Title: Alpha-2,8-sialyltransferase 8E (St8sia5), Mus musculus

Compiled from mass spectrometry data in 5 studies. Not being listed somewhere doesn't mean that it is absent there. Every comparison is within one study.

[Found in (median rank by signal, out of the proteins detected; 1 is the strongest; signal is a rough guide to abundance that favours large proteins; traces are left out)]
- cerebrospinal fluid	no. 690 of 1900 (4 studies, 420 to 1000)

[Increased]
- wild-type C. rodentium-attached cells (6 dpi) vs uninfected, in EpCAM+ colonic epithelial cells sorted from distal colon of C57BL/6 mice: 1.4x (n=3)
- CRM12 C. rodentium-attached cells (6 dpi) vs uninfected, in EpCAM+ colonic epithelial cells sorted from distal colon of C57BL/6 mice: 1.5x (n=3)